Drosophila melanogaster Odj – LD33778p

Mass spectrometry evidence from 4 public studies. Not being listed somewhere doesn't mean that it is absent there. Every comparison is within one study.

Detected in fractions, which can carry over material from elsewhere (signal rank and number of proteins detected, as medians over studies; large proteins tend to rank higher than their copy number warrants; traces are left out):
- embryo, nucleus | #890 of 3600 (1 study)

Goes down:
- dissected guts of adult male Drosophila melanogaster; P. entomophila infection (6 h) vs uninfected: 1.9× (n=5)
- dissected guts of adult male Drosophila melanogaster; P. entomophila infection (16 h) vs uninfected: 1.8× (n=5)
- dissected guts of adult female Drosophila melanogaster; P. entomophila infection (16 h) vs uninfected: 3.2× (n=5)

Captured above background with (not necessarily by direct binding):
- DNA pull-downs of in vitro assembled chromatin from Drosophila melanogaster embryo extract incubated with adult head nuclear extract; meta-loop anchor L34_A42 DNA vs control DNA pull-down: 13× (n=3)

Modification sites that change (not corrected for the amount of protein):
- K103 SUMOylation (diGly remnant on lysine) (Q9VEF0): ovaries of adult Drosophila melanogaster, Ni-affinity purified and K-GG enriched; 6xHis-SUMO-TR pull-down vs wild-type control pull-down: 7.6× higher (n=3)